## TG 20:3_30:0

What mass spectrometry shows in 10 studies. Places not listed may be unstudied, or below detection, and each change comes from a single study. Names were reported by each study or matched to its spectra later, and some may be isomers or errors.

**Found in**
* blood plasma (Homo sapiens): 3 studies
* blood serum (Homo sapiens): 1 study
* umbilical cord blood plasma (Homo sapiens): 1 study
* MCF-7 cells (Homo sapiens): 1 study
* T-47D cells (Homo sapiens): 1 study
* A549 cells (Homo sapiens): 1 study
* liver (Mus musculus): 1 study
* white adipose tissue (Myotis lucifugus): 1 study

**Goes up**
* TLR2 ligand (48 h) vs no ligand, both preloaded with acetylated LDL — bone marrow-derived macrophages from male C57BL/6J mice — 1.7-fold (n=4)
* TLR3 ligand (48 h) vs no ligand, both preloaded with acetylated LDL — bone marrow-derived macrophages from male C57BL/6J mice — 7.1-fold (n=4)
* TLR4 ligand (48 h) vs no ligand, both preloaded with acetylated LDL — bone marrow-derived macrophages from male C57BL/6J mice — 9.6-fold (n=4)
* TLR7 ligand (48 h) vs no ligand, both preloaded with acetylated LDL — bone marrow-derived macrophages from male C57BL/6J mice — 8-fold (n=4)
* TLR9 ligand (48 h) vs no ligand, both preloaded with acetylated LDL — bone marrow-derived macrophages from male C57BL/6J mice — 2-fold (n=4)
* chronic 10% CCl4 vs olive oil control — liver of adult male mice — 2.8-fold (n=6)
* giredestrant (1 nM, 7 days) vs DMSO — human MCF-7 breast cancer cells — 2.7-fold (n=4)
* palbociclib (200 nM, 7 days) vs DMSO — human MCF-7 breast cancer cells — 2-fold (n=4)
* giredestrant plus palbociclib (7 days) vs DMSO — human MCF-7 breast cancer cells — 8.1-fold (n=4)
* giredestrant (1 nM, 7 days) vs DMSO — human T-47D breast cancer cells — 1.5-fold (n=4)
* giredestrant plus palbociclib (7 days) vs DMSO — human T-47D breast cancer cells — 2.4-fold (n=4)